## Rv3722c – Aspartate aminotransferase in Mycobacterium tuberculosis

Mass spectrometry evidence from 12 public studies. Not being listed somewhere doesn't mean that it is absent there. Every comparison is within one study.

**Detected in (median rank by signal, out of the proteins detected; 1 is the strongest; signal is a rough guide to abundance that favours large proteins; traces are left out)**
• cultured cells; no. 230 of 2000 (11 studies, middle half 200 to 260)

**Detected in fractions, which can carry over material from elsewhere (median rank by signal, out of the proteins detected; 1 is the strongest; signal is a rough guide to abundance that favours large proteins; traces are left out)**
• cultured cells, culture medium; no. 150 of 760 (2 studies, 120 to 180)

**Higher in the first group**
• culture filtrate of Mycobacterium tuberculosis clinical isolate S169 cultures | acid stress pH 4.5 vs pH 6.5 | 1.6× (n=3)